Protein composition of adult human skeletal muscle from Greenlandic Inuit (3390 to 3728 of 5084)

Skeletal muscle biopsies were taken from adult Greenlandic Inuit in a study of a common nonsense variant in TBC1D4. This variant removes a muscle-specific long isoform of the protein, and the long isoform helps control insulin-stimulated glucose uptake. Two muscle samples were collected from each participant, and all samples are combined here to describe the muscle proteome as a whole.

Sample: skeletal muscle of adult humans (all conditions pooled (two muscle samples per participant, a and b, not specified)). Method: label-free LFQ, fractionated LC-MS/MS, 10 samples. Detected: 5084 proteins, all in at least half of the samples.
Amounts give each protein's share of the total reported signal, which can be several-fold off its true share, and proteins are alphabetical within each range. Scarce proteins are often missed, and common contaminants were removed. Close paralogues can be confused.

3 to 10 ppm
Gene	Description
ABCA6	ATP-binding cassette sub-family A member 6
ABCC4	ATP-binding cassette sub-family C member 4
ABCF3	ATP-binding cassette sub-family F member 3
ABLIM1	Actin-binding LIM protein 1
ABTB3	Ankyrin repeat- and BTB/POZ domain-containing protein 3
ACACA	Acetyl-CoA carboxylase 1
ACSL4	Long-chain-fatty-acid--CoA ligase 4
ACTG2	Actin, gamma-enteric smooth muscle
ACYP1	Acylphosphatase-1
ADARB2	Double-stranded RNA-specific editase B2
ADCK5	Uncharacterized aarF domain-containing protein kinase 5
ADGRA1	Adhesion G protein-coupled receptor A1
AHSA1	Activator of 90 kDa heat shock protein ATPase homolog 1
AIDA	Axin interactor, dorsalization-associated protein
AKAP1	A-kinase anchor protein 1, mitochondrial
AKR1D1	Aldo-keto reductase family 1 member D1
ALDOB	Fructose-bisphosphate aldolase B
ALG6	Dolichyl pyrophosphate Man9GlcNAc2 alpha-1,3-glucosyltransferase
ALKBH3	Alpha-ketoglutarate-dependent dioxygenase alkB homolog 3
ANGPTL2	Angiopoietin-related protein 2
ANKZF1	tRNA endonuclease ANKZF1
AP1G1	AP-1 complex subunit gamma-1
AP4E1	AP-4 complex subunit epsilon-1
API5	Apoptosis inhibitor 5
APIP	Methylthioribulose-1-phosphate dehydratase
APOC3	Apolipoprotein C-III
AQP1	Aquaporin-1
ARHGAP10	Rho GTPase-activating protein 10
ARL8A	ADP-ribosylation factor-like protein 8A
ARPC5L	Actin-related protein 2/3 complex subunit 5-like protein
ASCC1	Activating signal cointegrator 1 complex subunit 1
ASCC3	Activating signal cointegrator 1 complex subunit 3
ATP2B1	Plasma membrane calcium-transporting ATPase 1
AUP1	Lipid droplet-regulating VLDL assembly factor AUP1
AVEN	Cell death regulator Aven
BCAM	Basal cell adhesion molecule
BNIP3/BNIP3L	BCL2/adenovirus E1B 19 kDa protein-interacting protein 3
BTNL9	Butyrophilin-like protein 9
C1orf167	Uncharacterized protein C1orf167
C1QB	Complement C1q subcomponent subunit B
C1QC	Complement C1q subcomponent subunit C
C6orf136	Uncharacterized protein C6orf136
CCAR2	Cell cycle and apoptosis regulator protein 2
CCDC40	Coiled-coil domain-containing protein 40
CCDC47	PAT complex subunit CCDC47
CD93	Complement component C1q receptor
CDK9	Cyclin-dependent kinase 9
CDS2	Phosphatidate cytidylyltransferase 2
CENPF	Centromere protein F
CERT1	Ceramide transfer protein
CFI	Complement factor I
CHMP1B	Charged multivesicular body protein 1b
CLMN	Calmin
CNTN2	Contactin-2
CNTRL	Centriolin
COA6	Cytochrome c oxidase assembly factor 6 homolog
COG6	Conserved oligomeric Golgi complex subunit 6
COL14A1	Collagen alpha-1(XIV) chain
COLEC12	Collectin-12
COX17	Cytochrome c oxidase copper chaperone
CRBN	Protein cereblon
CSNK1A1/CSNK1A1L	Casein kinase I isoform alpha
CSNK2B	Casein kinase II subunit beta
CTBP2	C-terminal-binding protein 2
CTNNA1	Catenin alpha-1
CUL4B	Cullin-4B
CUTA	Protein CutA
CYB5A	Cytochrome b5
DARS2	Aspartate--tRNA ligase, mitochondrial
DCAF7	DDB1- and CUL4-associated factor 7
DDX31	ATP-dependent DNA helicase DDX31
DDX60	Probable ATP-dependent RNA helicase DDX60
DENND2B	DENN domain-containing protein 2B
DHODH	Dihydroorotate dehydrogenase (quinone), mitochondrial
DHTKD1	2-oxoadipate dehydrogenase complex component E1
DHX36	ATP-dependent DNA/RNA helicase DHX36
DIP2B	Disco-interacting protein 2 homolog B
DLGAP4	Disks large-associated protein 4
DMAC1	Distal membrane-arm assembly complex protein 1
DMXL1	DmX-like protein 1
DNAAF5	Dynein axonemal assembly factor 5
DNAH6	Dynein axonemal heavy chain 6
DNAJB11	DnaJ homolog subfamily B member 11
DNAJC9	DnaJ homolog subfamily C member 9
DNASE1L1	Deoxyribonuclease-1-like 1
DOCK10	Dedicator of cytokinesis protein 10
DRG1	Developmentally-regulated GTP-binding protein 1
DVL1/DVL1P1	Segment polarity protein dishevelled homolog DVL-1
EDF1	Endothelial differentiation-related factor 1
EGLN1	Egl nine homolog 1
EIF2B1	Translation initiation factor eIF2B subunit alpha
EIF2B4	Translation initiation factor eIF2B subunit delta
EIF6	Eukaryotic translation initiation factor 6
ENPEP	Glutamyl aminopeptidase
EPB42	Protein 4.2
EPHX2	Bifunctional epoxide hydrolase 2
EPS8	Epidermal growth factor receptor kinase substrate 8
ERAP2	Endoplasmic reticulum aminopeptidase 2
ERP44	Endoplasmic reticulum resident protein 44
EXOC5	Exocyst complex component 5
FAT4	Protocadherin Fat 4
FBXO40	F-box only protein 40
FDXR	NADPH:adrenodoxin oxidoreductase, mitochondrial
FUCA1	Tissue alpha-L-fucosidase
FXN	Frataxin, mitochondrial
GALC	Galactocerebrosidase
GBP1	Guanylate-binding protein 1
GBP2	Guanylate-binding protein 2
GCFC2	Intron Large complex component GCFC2
GGCX	Vitamin K-dependent gamma-carboxylase
GIPC2	PDZ domain-containing protein GIPC2
GMPR2	GMP reductase 2
GOLGB1	Golgin subfamily B member 1
GPAM	Glycerol-3-phosphate acyltransferase 1, mitochondrial
GPRIN1	G protein-regulated inducer of neurite outgrowth 1
GRIPAP1	GRIP1-associated protein 1
GSTT2B/GSTT2	Glutathione S-transferase theta-2B
GTPBP4	GTP-binding protein 4
H1-2	Histone H1.2
HCFC1	Host cell factor 1
HDAC2	Histone deacetylase 2
HES6	Hes family bHLH transcription factor 6
HGSNAT	Heparan-alpha-glucosaminide N-acetyltransferase
HMBS	Porphobilinogen deaminase
HOOK3	Protein Hook homolog 3
HS1BP3	HCLS1-binding protein 3
IDI1	Isopentenyl-diphosphate Delta-isomerase 1
IFI16	Gamma-interferon-inducible protein 16
IL16	Pro-interleukin-16
INPP4B	Inositol polyphosphate 4-phosphatase type II
IQSEC1	IQ motif and SEC7 domain-containing protein 1
IRGQ	Immunity-related GTPase family Q protein
ITGA1	Integrin alpha-1
ITPA	Inosine triphosphate pyrophosphatase
JUP	Junction plakoglobin
KBTBD11	Kelch repeat and BTB domain-containing protein 11
KCNJ11	ATP-sensitive inward rectifier potassium channel 11
KLC2	Kinesin light chain 2
KLHDC10	Kelch domain-containing protein 10
KLHL33	Kelch-like protein 33
LHPP	Phospholysine phosphohistidine inorganic pyrophosphate phosphatase
LIMD1	LIM domain-containing protein 1
LMNB1	Lamin-B1
LPIN1	Phosphatidate phosphatase LPIN1
LRP6	Low-density lipoprotein receptor-related protein 6
LRPAP1	Alpha-2-macroglobulin receptor-associated protein
LRRFIP2	Leucine-rich repeat flightless-interacting protein 2
LSM7	U6 snRNA-associated Sm-like protein LSm7
LYPLA2	Acyl-protein thioesterase 2
MAIP1	m-AAA protease-interacting protein 1, mitochondrial
MAN2C1	Alpha-mannosidase 2C1
MARCHF5	E3 ubiquitin-protein ligase MARCHF5
MARS2	Methionine--tRNA ligase, mitochondrial
MCAM	Cell surface glycoprotein MUC18
MESD	LRP chaperone MESD
MFSD10	Major facilitator superfamily domain-containing protein 10
MLF1	Myeloid leukemia factor 1
MLH1	DNA mismatch repair protein Mlh1
MME	Neprilysin
MMRN2	Multimerin-2
MOCS2	Molybdopterin synthase catalytic subunit
MOCS3	Adenylyltransferase and sulfurtransferase MOCS3
MON1A	Vacuolar fusion protein MON1 homolog A
MORC3	MORC family CW-type zinc finger protein 3
MPDZ	Multiple PDZ domain protein
MRPL1	Large ribosomal subunit protein uL1m
MRPL19	Large ribosomal subunit protein bL19m
MRPL22	Large ribosomal subunit protein uL22m
MRPL27	Large ribosomal subunit protein bL27m
MRPL45	Large ribosomal subunit protein mL45
MRPS11	Small ribosomal subunit protein uS11m
MRPS30	Large ribosomal subunit protein mL65
MRPS35	Small ribosomal subunit protein mS35
MRTO4	mRNA turnover protein 4 homolog
MSI2	RNA-binding protein Musashi homolog 2
MTDH	Protein LYRIC
MTFR1L	Mitochondrial fission regulator 1-like
MTG2	Mitochondrial ribosome-associated GTPase 2
MTHFR	Methylenetetrahydrofolate reductase (NADPH)
MTMR9	Myotubularin-related protein 9
MYL9	Myosin regulatory light polypeptide 9
MYORG	Myogenesis-regulating glycosidase
N4BP1	NEDD4-binding protein 1
NCKAP1	Nck-associated protein 1
NCKIPSD	NCK-interacting protein with SH3 domain
NDUFAF3	NADH dehydrogenase [ubiquinone] 1 alpha subcomplex assembly factor 3
NEFM	Neurofilament medium polypeptide
NHS	Actin remodeling regulator NHS
NLN	Neurolysin, mitochondrial
NMNAT3	Nicotinamide/nicotinic acid mononucleotide adenylyltransferase 3
NPNT	Nephronectin
NPR1	Atrial natriuretic peptide receptor 1
NRBP1	Nuclear receptor-binding protein
NRM	Nurim
NSD1	Histone-lysine N-methyltransferase, H3 lysine-36 specific
NTPCR	Cancer-related nucleoside-triphosphatase
NUDCD3	NudC domain-containing protein 3
NUDT2	Bis(5'-nucleosyl)-tetraphosphatase [asymmetrical]
NUP155	Nuclear pore complex protein Nup155
OAT	Ornithine aminotransferase, mitochondrial
OSBPL9	Oxysterol-binding protein-related protein 9
OSGEP	tRNA N6-adenosine threonylcarbamoyltransferase
OTUD6B	Deubiquitinase OTUD6B
OXA1L	Mitochondrial inner membrane protein OXA1L
P4HA1	Prolyl 4-hydroxylase subunit alpha-1
PAFAH1B3	Platelet-activating factor acetylhydrolase IB subunit alpha1
PAK1	Serine/threonine-protein kinase PAK 1
PALMD	Palmdelphin
PAPLN	Papilin
PCARE	Photoreceptor cilium actin regulator
PCMTD1	Protein-L-isoaspartate O-methyltransferase domain-containing protein 1
PDCD11	Protein RRP5 homolog
PDCD5	Programmed cell death protein 5
PDCD6	Programmed cell death protein 6
PDCL3	Phosducin-like protein 3
PDPK1	3-phosphoinositide-dependent protein kinase 1
PFDN6	Prefoldin subunit 6
PGAM5	Serine/threonine-protein phosphatase PGAM5, mitochondrial
PGPEP1	Pyroglutamyl-peptidase 1
PGRMC1	Membrane-associated progesterone receptor component 1
PHLDB2	Pleckstrin homology-like domain family B member 2
PICALM	Phosphatidylinositol-binding clathrin assembly protein
PIP5K1A	Phosphatidylinositol 4-phosphate 5-kinase type-1 alpha
PLA2G4F	Cytosolic phospholipase A2 zeta
PLCL1	Inactive phospholipase C-like protein 1
PLXNA2	Plexin-A2
PNP	Purine nucleoside phosphorylase
PNPLA4	Patatin-like phospholipase domain-containing protein 4
PNPLA6	Patatin-like phospholipase domain-containing protein 6
POLQ	DNA polymerase theta
PON1	Serum paraoxonase/arylesterase 1
PORCN	Protein-serine O-palmitoleoyltransferase porcupine
PPP1R12A	Protein phosphatase 1 regulatory subunit 12A
PPP1R3F	Protein phosphatase 1 regulatory subunit 3F
PPP3R1	Calcineurin subunit B type 1
PPP4C	Serine/threonine-protein phosphatase 4 catalytic subunit
PRMT7	Protein arginine N-methyltransferase 7
PRPF19	Pre-mRNA-processing factor 19
PRUNE2	Protein prune homolog 2
PSPC1	Paraspeckle component 1
PTER	N-acetyltaurine hydrolase
PTGIS	Prostacyclin synthase
PTPN11	Tyrosine-protein phosphatase non-receptor type 11
PTPRC	Receptor-type tyrosine-protein phosphatase C
PUF60	Poly(U)-binding-splicing factor PUF60
QNG1	Queuosine 5'-phosphate N-glycosylase/hydrolase
QPCTL	Glutaminyl-peptide cyclotransferase-like protein
RAB5A	Ras-related protein Rab-5A
RAB9A	Ras-related protein Rab-9A
RABGAP1	Rab GTPase-activating protein 1
RABGGTA	Geranylgeranyl transferase type-2 subunit alpha
RAD50	DNA repair protein RAD50
RALGAPB	Ral GTPase-activating protein subunit beta
RANGAP1	Ran GTPase-activating protein 1
RAP1A	Ras-related protein Rap-1A
RBM12B	RNA-binding protein 12B
RBM14	RNA-binding protein 14
RBM17	Splicing factor 45
RBM4/RBM4B	RNA-binding protein 4
RCN2	Reticulocalbin-2
RHEB	GTP-binding protein Rheb
RHOG	Rho-related GTP-binding protein RhoG
RMND1	Required for meiotic nuclear division protein 1 homolog
RO60	RNA-binding protein RO60
RPL3	Large ribosomal subunit protein uL3
RPRD2	Regulation of nuclear pre-mRNA domain-containing protein 2
RPS6KB1	Ribosomal protein S6 kinase beta-1
RRAGA/RRAGB	Ras-related GTP-binding protein A
RXRA	Retinoic acid receptor RXR-alpha
SACM1L	Phosphatidylinositol-3-phosphatase SAC1
SCRN1	Secernin-1
SDCBP	Syntenin-1
SEC13	Protein SEC13 homolog
SELENOO	Protein adenylyltransferase SelO, mitochondrial
SERPINA5	Plasma serine protease inhibitor
SERPINH1	Serpin H1
SF3A1	Splicing factor 3A subunit 1
SF3A3	Splicing factor 3A subunit 3
SF3B3	Splicing factor 3B subunit 3
SGTA	Small glutamine-rich tetratricopeptide repeat-containing protein alpha
SH3D19	SH3 domain-containing protein 19
SHB	SH2 domain-containing adapter protein B
SLC25A42	Mitochondrial coenzyme A transporter SLC25A42
SLC25A46	Mitochondrial outer membrane protein SLC25A46
SLC41A3	Solute carrier family 41 member 3
SNCA	Alpha-synuclein
SNRNP70	U1 small nuclear ribonucleoprotein 70 kDa
SORD	Sorbitol dehydrogenase
SPCS3	Signal peptidase complex subunit 3
SRRT	Serrate RNA effector molecule homolog
STRN4	Striatin-4
SUMF2	Inactive C-alpha-formylglycine-generating enzyme 2
SYNRG	Synergin gamma
TAGLN2	Transgelin-2
TANGO2	Transport and Golgi organization protein 2 homolog
TAP1	Antigen peptide transporter 1
TAPT1	Transmembrane anterior posterior transformation protein 1 homolog
TARDBP	TAR DNA-binding protein 43
TARS2	Threonine--tRNA ligase, mitochondrial
TBK1	Serine/threonine-protein kinase TBK1
TCEA3	Transcription elongation factor A protein 3
TCERG1	Transcription elongation regulator 1
TERF2IP	Telomeric repeat-binding factor 2-interacting protein 1
TFAM	Transcription factor A, mitochondrial
THY1	Thy-1 membrane glycoprotein
TIAL1	Nucleolysin TIAR
TIMMDC1	Complex I assembly factor TIMMDC1, mitochondrial
TLE2	Transducin-like enhancer protein 2
TMED1	Transmembrane emp24 domain-containing protein 1
TMED4	Transmembrane emp24 domain-containing protein 4
TMEM245	Transmembrane protein 245
TMF1	TATA element modulatory factor
TNFAIP2	Tumor necrosis factor alpha-induced protein 2
TOM1L2	TOM1-like protein 2
TOMM40L	Mitochondrial import receptor subunit TOM40B
TOP3B	DNA topoisomerase 3-beta-1
TPD52L2	Tumor protein D54
TPR	Nucleoprotein TPR
TPRG1L	Tumor protein p63-regulated gene 1-like protein
TRIM3	Tripartite motif-containing protein 3
TRMT10C	tRNA methyltransferase 10 homolog C
TSC1	Hamartin
TSG101	Tumor susceptibility gene 101 protein
TUT1	Speckle targeted PIP5K1A-regulated poly(A) polymerase
TXLNA	Alpha-taxilin
UAP1	UDP-N-acetylhexosamine pyrophosphorylase
UBE2R2	Ubiquitin-conjugating enzyme E2 R2
UBXN6	UBX domain-containing protein 6
UROD	Uroporphyrinogen decarboxylase
VARS2	Valine--tRNA ligase, mitochondrial
VASP	Vasodilator-stimulated phosphoprotein
VPS53	Vacuolar protein sorting-associated protein 53 homolog
WASF2	Actin-binding protein WASF2
WASHC2A	WASH complex subunit 2A
XAB2	Pre-mRNA-splicing factor SYF1
YTHDF3	YTH domain-containing family protein 3
ZC3HAV1	Zinc finger CCCH-type antiviral protein 1
ZFC3H1	Zinc finger C3H1 domain-containing protein
ZFHX2	Zinc finger homeobox protein 2